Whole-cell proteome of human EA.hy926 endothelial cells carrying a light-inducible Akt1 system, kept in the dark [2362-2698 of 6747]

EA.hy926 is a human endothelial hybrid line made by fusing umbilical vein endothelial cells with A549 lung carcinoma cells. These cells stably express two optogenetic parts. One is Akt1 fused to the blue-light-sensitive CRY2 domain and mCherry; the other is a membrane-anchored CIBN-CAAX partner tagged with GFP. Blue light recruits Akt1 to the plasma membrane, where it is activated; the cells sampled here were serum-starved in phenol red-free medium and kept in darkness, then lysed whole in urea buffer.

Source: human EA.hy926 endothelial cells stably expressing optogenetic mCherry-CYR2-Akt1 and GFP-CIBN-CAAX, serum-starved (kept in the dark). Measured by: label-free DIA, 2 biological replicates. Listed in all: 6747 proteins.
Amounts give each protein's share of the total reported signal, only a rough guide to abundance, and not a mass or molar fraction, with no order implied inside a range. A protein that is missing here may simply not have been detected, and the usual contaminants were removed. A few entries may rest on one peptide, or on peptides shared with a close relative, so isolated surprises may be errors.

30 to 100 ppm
Alanyl-tRNA editing protein Aarsd1 (AARSD1); Arf-GAP with coiled-coil, ANK repeat and PH domain-containing protein 2 (ACAP2); Activin receptor type-1-like (ACVRL1); 2-aminoethanethiol dioxygenase (ADO); Arf-GAP domain and FG repeat-containing protein 1 (AGFG1); Rabankyrin-5 (ANKFY1); AP-1 complex subunit gamma-like 2 (AP1G2); Acylamino-acid-releasing enzyme (APEH); Serine/threonine-protein kinase A-Raf (ARAF); Arginine and glutamate-rich protein 1 (ARGLU1); Rho GTPase-activating protein 29 (ARHGAP29); ADP-ribosylation factor-like protein 2-binding protein (ARL2BP); Activating signal cointegrator 1 complex subunit 2 (ASCC2); Ataxin-10 (ATXN10); BRISC and BRCA1-A complex member 2 (BABAM2); Brain acid soluble protein 1 (BASP1); B-cell lymphoma/leukemia 10 (BCL10).
Breakpoint cluster region protein (BCR); Lys-63-specific deubiquitinase BRCC36 (BRCC3); BRO1 domain-containing protein BROX (BROX); Calcium-binding and coiled-coil domain-containing protein 2 (CALCOCO2); Caspase-1 (CASP1); Coiled-coil and C2 domain-containing protein 1B (CC2D1B); Coiled-coil domain-containing protein 22 (CCDC22); Coiled-coil domain-containing protein 86 (CCDC86); Tumor necrosis factor receptor superfamily member 5 (CD40); Membrane cofactor protein (CD46); Serine/threonine-protein kinase MRCK alpha (CDC42BPA); Serine/threonine-protein kinase MRCK beta (CDC42BPB); Cyclin-dependent kinase 7 (CDK7); Cyclin-dependent kinase 9 (CDK9); Cingulin-like protein 1 (CGNL1); Charged multivesicular body protein 2b (CHMP2B); Charged multivesicular body protein 3 (CHMP3).
Charged multivesicular body protein 6 (CHMP6); CLIP-associating protein 1 (CLASP1); CAP-Gly domain-containing linker protein 1 (CLIP1); Polyribonucleotide 5'-hydroxyl-kinase Clp1 (CLP1); Clusterin (CLU); CKLF-like MARVEL transmembrane domain-containing protein 7 (CMTM7); CCR4-NOT transcription complex subunit 10 (CNOT10); CCR4-NOT transcription complex subunit 2 (CNOT2); CCR4-NOT transcription complex subunit 7 (CNOT7); CCR4-NOT transcription complex subunit 9 (CNOT9); Protein canopy homolog 4 (CNPY4); Collagen alpha-1(VIII) chain (COL8A1); COMM domain-containing protein 4 (COMMD4); COP9 signalosome complex subunit 2 (COPS2); COP9 signalosome complex subunit 5 (COPS5); Ubiquinone biosynthesis monooxygenase COQ6, mitochondrial (COQ6); Cytochrome c oxidase subunit 7C, mitochondrial (COX7C).
Copine-2 (CPNE2); Carbamoyl-phosphate synthase [ammonia], mitochondrial (CPS1); Carnitine O-palmitoyltransferase 1, liver isoform (CPT1A); Protein cereblon (CRBN); Cysteine and glycine-rich protein 2 (CSRP2); C-terminal-binding protein 2 (CTBP2); Protein CUSTOS (CUSTOS); Spliceosome-associated protein CWC15 homolog (CWC15); Pre-mRNA-splicing factor CWC25 homolog (CWC25); Plasma membrane ascorbate-dependent reductase CYBRD1 (CYBRD1); CXXC motif containing zinc binding protein (CZIB); Lariat debranching enzyme (DBR1); m7GpppX diphosphatase (DCPS); Deoxycytidylate deaminase (DCTD); Dynactin subunit 4 (DCTN4); L-xylulose reductase (DCXR); ATP-dependent RNA helicase DDX50 (DDX50).
7-dehydrocholesterol reductase (DHCR7); ATP-dependent RNA helicase DHX29 (DHX29); Probable ATP-dependent RNA helicase DHX37 (DHX37); Endoribonuclease Dicer (DICER1); Death-inducer obliterator 1 (DIDO1); Dimethyladenosine transferase (DIMT1); Exosome complex exonuclease RRP44 (DIS3); DnaJ homolog subfamily B member 6 (DNAJB6); Deoxynucleotidyltransferase terminal-interacting protein 2 (DNTTIP2); Dedicator of cytokinesis protein 4 (DOCK4); Nondiscriminating glutamyl-tRNA synthetase EARS2, mitochondrial (EARS2); Elongation factor 1-alpha 2 (EEF1A2); EARP and GARP complex-interacting protein 1 (EIPR1); Elongator complex protein 3 (ELP3); Enolase-phosphatase E1 (ENOPH1); Epsin-1 (EPN1); Epidermal growth factor receptor substrate 15 (EPS15).
Transcriptional regulator ERG (ERG); Exocyst complex component 7 (EXOC7); Exosome complex component CSL4 (EXOSC1); Exosome complex component 10 (EXOSC10); Exosome complex component RRP42 (EXOSC7); Junctional adhesion molecule A (F11R); Fatty acid-binding protein, adipocyte (FABP4); Acyl-CoA 6-desaturase (FADS2); Fumarylacetoacetase (FAH); Protein FAM3C (FAM3C); Protein FAM50A (FAM50A); Tyrosine-protein kinase Fer (FER); Fermitin family homolog 1 (FERMT1); Fibroblast growth factor 2 (FGF2); FH1/FH2 domain-containing protein 1 (FHOD1); Peptidyl-prolyl cis-trans isomerase FKBP5 (FKBP5); Peptidyl-prolyl cis-trans isomerase FKBP8 (FKBP8).
Friend leukemia integration 1 transcription factor (FLI1); Protein flightless-1 homolog (FLII); Formin-like protein 2 (FMNL2); Ferritin heavy chain (FTH1); Alpha-(1,6)-fucosyltransferase (FUT8); Guanidinoacetate N-methyltransferase (GAMT); GDP-L-fucose synthase (GFUS); GTPase IMAP family member 1 (GIMAP1); DNA replication complex GINS protein PSF2 (GINS2); Glutaredoxin-1 (GLRX); Mannose-1-phosphate guanylyltransferase regulatory subunit alpha (GMPPA); Golgi phosphoprotein 3-like (GOLPH3L); Golgi-associated PDZ and coiled-coil motif-containing protein (GOPC); Glycerol-3-phosphate dehydrogenase 1-like protein (GPD1L); Phospholipid hydroperoxide glutathione peroxidase GPX4 (GPX4); GRIP1-associated protein 1 (GRIPAP1); Eukaryotic peptide chain release factor GTP-binding subunit ERF3B (GSPT2).
Transcription initiation factor IIB (GTF2B); 2-hydroxyacyl-CoA lyase 1 (HACL1); HBS1-like protein (HBS1L); HEAT repeat-containing protein 3 (HEATR3); E3 ubiquitin-protein ligase HECTD1 (HECTD1); Probable E3 ubiquitin-protein ligase HERC4 (HERC4); 3-hydroxyisobutyryl-CoA hydrolase, mitochondrial (HIBCH); Protein Hikeshi (HIKESHI); Hydroxymethylglutaryl-CoA synthase, cytoplasmic (HMGCS1); Heat shock factor-binding protein 1 (HSBP1); 17S U2 SnRNP complex component HTATSF1 (HTATSF1); Iron-sulfur cluster assembly factor IBA57, mitochondrial (IBA57); Immediate early response 3-interacting protein 1 (IER3IP1); Interferon-induced transmembrane protein 3 (IFITM3); Protein Red (IK); Inverted formin-2 (INF2); Integrator complex subunit 13 (INTS13).
Interferon regulatory factor 2-binding protein 2 (IRF2BP2); Isochorismatase domain-containing protein 2 (ISOC2); Integrin beta-4 (ITGB4); Bifunctional arginine demethylase and lysyl-hydroxylase JMJD6 (JMJD6); Junction plakoglobin (JUP); Lysine-specific demethylase 2A (KDM2A); Chromosome-associated kinesin KIF4A (KIF4A); Importin subunit alpha-4 (KPNA3); GTPase KRas (KRAS); KRR1 small subunit processome component homolog (KRR1); Laminin subunit alpha-4 (LAMA4); Ragulator complex protein LAMTOR2 (LAMTOR2); LanC-like protein 2 (LANCL2); Protein lin-7 homolog C (LIN7C); U6 snRNA-associated Sm-like protein LSm5 (LSM5); Acyl-protein thioesterase 2 (LYPLA2); Lysophospholipase-like protein 1 (LYPLAL1).
ADP-ribose glycohydrolase MACROD1 (MACROD1); Microtubule-associated protein 1 light chain 3 beta 2 (MAP1LC3B2/MAP1LC3B); MAP7 domain-containing protein 1 (MAP7D1); Mitogen-activated protein kinase 14 (MAPK14); Magnesium-dependent phosphatase 1 (MDP1); NADP-dependent malic enzyme, mitochondrial (ME3); 7SK snRNA methylphosphate capping enzyme (MEPCE); Protein MIX23 (MIX23); Corrinoid adenosyltransferase MMAB (MMAB); Molybdopterin synthase sulfur carrier subunit (MOCS2); DNA-3-methyladenine glycosylase (MPG); 3-mercaptopyruvate sulfurtransferase (MPST); rRNA methyltransferase 3, mitochondrial (MRM3); Large ribosomal subunit protein uL1m (MRPL1); Large ribosomal subunit protein uL10m (MRPL10); Large ribosomal subunit protein uL14m (MRPL14); Large ribosomal subunit protein bL27m (MRPL27).
Large ribosomal subunit protein uL3m (MRPL3); Large ribosomal subunit protein uL4m (MRPL4); Large ribosomal subunit protein mL62 (MRPL58); Large ribosomal subunit protein bL9m (MRPL9); Small ribosomal subunit protein mS31 (MRPS31); Mitochondrial peptide methionine sulfoxide reductase (MSRA); Mevalonate kinase (MVK); Myeloid-associated differentiation marker (MYADM); Myosin light chain kinase, smooth muscle (MYLK); Unconventional myosin-Va (MYO5A); N-alpha-acetyltransferase 25, NatB auxiliary subunit (NAA25); Alpha-N-acetylglucosaminidase (NAGLU); Probable N-acetyltransferase 14 (NAT14); NADH dehydrogenase [ubiquinone] 1 alpha subcomplex subunit 7 (NDUFA7); NADH dehydrogenase [ubiquinone] 1 alpha subcomplex assembly factor 2 (NDUFAF2); NADH dehydrogenase [ubiquinone] 1 alpha subcomplex assembly factor 3 (NDUFAF3); NADH dehydrogenase [ubiquinone] 1 subunit C2 (NDUFC2).
Ribosome quality control complex subunit NEMF (NEMF); NFATC2-interacting protein (NFATC2IP); NFU1 iron-sulfur cluster scaffold homolog, mitochondrial (NFU1); Neuroguidin (NGDN); NF-kappa-B-activating protein (NKAP); NF-kappa-B-repressing factor (NKRF); Nucleoside diphosphate kinase homolog 7 (NME7); Nucleolar protein 4-like (NOL4L); Neuroplastin (NPTN); COUP transcription factor 2 (NR2F2); Sterol-4-alpha-carboxylate 3-dehydrogenase, decarboxylating (NSDHL); Non-structural maintenance of chromosomes element 3 homolog (NSMCE3); 5'-nucleotidase domain-containing protein 2 (NT5DC2); FMR1-interacting protein NUFIP2 (NUFIP2); Nuclear pore complex protein Nup153 (NUP153); Nuclear pore complex protein Nup214 (NUP214); Nucleoporin NUP35 (NUP35).
Nuclear pore complex protein Nup88 (NUP88); Nuclear RNA export factor 1 (NXF1); UDP-N-acetylglucosamine--peptide N-acetylglucosaminyltransferase 110 kDa subunit (OGT); Protein PAT1 homolog 1 (PATL1); Programmed cell death protein 2-like (PDCD2L); Pyridoxal-dependent decarboxylase domain-containing protein 1 (PDXDC1); Peflin (PEF1); Prefoldin subunit 4 (PFDN4); Phosphoacetylglucosamine mutase (PGM3); Pleckstrin homology-like domain family B member 1 (PHLDB1); Phosphatidylinositol-binding clathrin assembly protein (PICALM); GPI-anchor transamidase component PIGT (PIGT); Pirin (PIR); 1-phosphatidylinositol 4,5-bisphosphate phosphodiesterase beta-3 (PLCB3); 1-phosphatidylinositol 4,5-bisphosphate phosphodiesterase gamma-1 (PLCG1); Phosphomevalonate kinase (PMVK); Paraneoplastic antigen Ma1 (PNMA1).
DNA-directed RNA polymerase I subunit RPA34 (POLR1G); NADPH--cytochrome P450 reductase (POR); Protein phosphatase 1A (PPM1A); Serine/threonine-protein phosphatase 6 catalytic subunit (PPP6C); Peptidylprolyl isomerase domain and WD repeat-containing protein 1 (PPWD1); Interferon-inducible double-stranded RNA-dependent protein kinase activator A (PRKRA); Phosphoribosyl pyrophosphate synthase-associated protein 2 (PRPSAP2); Protein PRRC2A (PRRC2A); Serine protease 23 (PRSS23); Proteasome subunit beta type-8 (PSMB8); Proteasome assembly chaperone 1 (PSMG1); Phosphoserine phosphatase (PSPH); Polypyrimidine tract-binding protein 2 (PTBP2); Transcriptional activator protein Pur-alpha (PURA); Periodic tryptophan protein 2 homolog (PWP2); Queuine tRNA-ribosyltransferase accessory subunit 2 (QTRT2); Ras-related protein Rab-10 (RAB10).
Ras-related protein Rab-22A (RAB22A); Ras-related protein Rab-35 (RAB35); Ras-related protein Rab-39A (RAB39A); Ras-related protein Rab-8B (RAB8B); Geranylgeranyl transferase type-2 subunit alpha (RABGGTA); Rap1 GTPase-GDP dissociation stimulator 1 (RAP1GDS1); RNA-binding protein 12B (RBM12B); Putative RNA-binding protein 15B (RBM15B); Pre-mRNA-splicing factor RBM22 (RBM22); RNA-binding protein 27 (RBM27); RNA-binding protein 4 (RBM4); RNA-binding protein 42 (RBM42); Replication factor C subunit 3 (RFC3); RANBP2-like and GRIP domain-containing protein 8 (RGPD8); Mitochondrial Rho GTPase 2 (RHOT2); Receptor-interacting serine/threonine-protein kinase 1 (RIPK1); Regulator of microtubule dynamics protein 3 (RMDN3).
E3 ubiquitin-protein ligase RNF126 (RNF126); E3 ubiquitin-protein ligase BRE1A (RNF20); RING finger protein 214 (RNF214); Rho-associated protein kinase 1 (ROCK1); Ribulose-phosphate 3-epimerase-like protein 1 (RPEL1); Sorting and assembly machinery component 50 homolog (SAMM50); N-terminal kinase-like protein (SCYL1); Protein transport protein Sec24A (SEC24A); Leukocyte elastase inhibitor (SERPINB1); Actin-histidine N-methyltransferase (SETD3); Endophilin-B1 (SH3GLB1); SH3 and PX domain-containing protein 2B (SH3PXD2B); Nucleotide exchange factor SIL1 (SIL1); Solute carrier family 12 member 2 (SLC12A2); ADP/ATP translocase 1 (SLC25A4); Equilibrative nucleoside transporter 1 (SLC29A1); SLC35A4 upstream open reading frame protein (SLC35A4).
Adenosine 3'-phospho 5'-phosphosulfate transporter 1 (SLC35B2); SWI/SNF-related matrix-associated actin-dependent regulator of chromatin subfamily A member 5 (SMARCA5); Survival of motor neuron-related-splicing factor 30 (SMNDC1); Histone-lysine N-methyltransferase SMYD3 (SMYD3); Synaptosomal-associated protein 23 (SNAP23); Sorting nexin-17 (SNX17); Serine palmitoyltransferase 1 (SPTLC1); Proto-oncogene tyrosine-protein kinase Src (SRC); Signal recognition particle 19 kDa protein (SRP19); Translational activator of cytochrome c oxidase 1 (TACO1); Serine/threonine-protein kinase TAO1 (TAOK1); TBC1 domain family member 13 (TBC1D13); TBC1 domain family member 2A (TBC1D2); TBC1 domain family member 2B (TBC1D2B); F-box-like/WD repeat-containing protein TBL1XR1 (TBL1XR1); TRPM8 channel-associated factor 1 (TCAF1); Telomere length regulation protein TEL2 homolog (TELO2).
THO complex subunit 5 (THOC5); THUMP domain-containing protein 1 (THUMPD1); Nucleolysin TIAR (TIAL1); Triokinase/FMN cyclase (TKFC); Transmembrane 4 L6 family member 18 (TM4SF18); Transmembrane emp24 domain-containing protein 1 (TMED1); Transmembrane emp24 domain-containing protein 7 (TMED7); Transmembrane protein 126A (TMEM126A); Transmembrane protein 160 (TMEM160); Transmembrane protein 192 (TMEM192); Transmembrane protein 205 (TMEM205); Cell cycle control protein 50A (TMEM30A); Thioredoxin-related transmembrane protein 4 (TMX4); Torsin-1A (TOR1A); Torsin-1A-interacting protein 2 (TOR1AIP2); EKC/KEOPS complex subunit TPRKB (TPRKB); Targeting protein for Xklp2 (TPX2).
E3 ubiquitin-protein ligase TRIM21 (TRIM21); tRNA (guanine(27)-N(2))-dimethyltransferase (TRMT1L); tRNA (adenine(58)-N(1))-methyltransferase non-catalytic subunit TRM6 (TRMT6); CCA tRNA nucleotidyltransferase 1, mitochondrial (TRNT1); Short transient receptor potential channel 4 (TRPC4/TRPC5); Pseudouridylate synthase TRUB1 (TRUB1); tRNA-splicing endonuclease subunit Sen34 (TSEN34); Tumor susceptibility gene 101 protein (TSG101); Pre-rRNA-processing protein TSR1 homolog (TSR1); Tetratricopeptide repeat protein 4 (TTC4); Ubiquitin-conjugating enzyme E2 H (UBE2H); (E3-independent) E2 ubiquitin-conjugating enzyme (UBE2O); Ubiquitin carboxyl-terminal hydrolase isozyme L5 (UCHL5); Uridine-cytidine kinase 2 (UCK2); Uracil-DNA glycosylase (UNG); Ubiquitin carboxyl-terminal hydrolase 11 (USP11); Ubiquitin carboxyl-terminal hydrolase 4 (USP4).
Vesicle-associated membrane protein 3 (VAMP3); Vasodilator-stimulated phosphoprotein (VASP); Synaptic vesicle membrane protein VAT-1 homolog-like (VAT1L); Vesicle transport through interaction with t-SNAREs homolog 1B (VTI1B); Actin nucleation-promoting factor WASL (WASL); WD repeat-containing protein 43 (WDR43); WD repeat-containing protein 70 (WDR70); Pre-mRNA-splicing factor SYF1 (XAB2); YTH domain-containing family protein 2 (YTHDF2); Zinc finger CCCH-type antiviral protein 1-like (ZC3HAV1L); Zinc finger C3HC-type protein 1 (ZC3HC1); Zinc finger CCHC domain-containing protein 3 (ZCCHC3); Zinc finger RNA-binding protein (ZFR); MYND-type zinc finger-containing chromatin reader ZMYND8 (ZMYND8).